Title: Phosphatidylinositol 5-phosphate 4-kinase type-2 alpha (PIP4K2A), Sus scrofa

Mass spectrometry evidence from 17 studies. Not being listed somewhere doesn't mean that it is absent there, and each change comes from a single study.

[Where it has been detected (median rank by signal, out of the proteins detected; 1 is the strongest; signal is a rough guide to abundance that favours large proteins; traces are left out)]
* cerebral cortex	rank 800 of 4600 (1 study)
* peripheral blood mononuclear cells	rank 730 of 2800 (1 study)
* caudate nucleus	rank 1000 of 5100 (1 study)
* granulosa cells	rank 900 of 3700 (2 studies, 680 to 1100)
* lung	rank 830 of 2800 (2 studies, 320 to 1300)
* muscle satellite cells	rank 890 of 2700 (1 study)
* cecum	rank 1500 of 3500 (1 study)
* jejunum	rank 1600 of 3500 (1 study)
* lung upper lobe	rank 1500 of 2900 (1 study)
* lung lower lobe	rank 1600 of 3200 (1 study)
* lung	rank 2300 of 6100 (1 study)
* left atrium	rank 2300 of 5200 (1 study)
* right atrium	rank 2400 of 5200 (1 study)
* right ventricle	rank 2400 of 5000 (1 study)
* ileum	rank 2000 of 3300 (1 study)
* pancreas	rank 2800 of 6500 (2 studies, 2500 to 3000)
* longissimus dorsi muscle	rank 2500 of 5100 (1 study)
* pancreatic ductal organoids	rank 3300 of 8300 (1 study)
* left ventricle	rank 2600 of 5000 (1 study)
* liver	rank 2900 of 5600 (1 study)
* proximal colon	rank 2400 of 3500 (1 study)
* endometrium	rank 3300 of 5100 (1 study)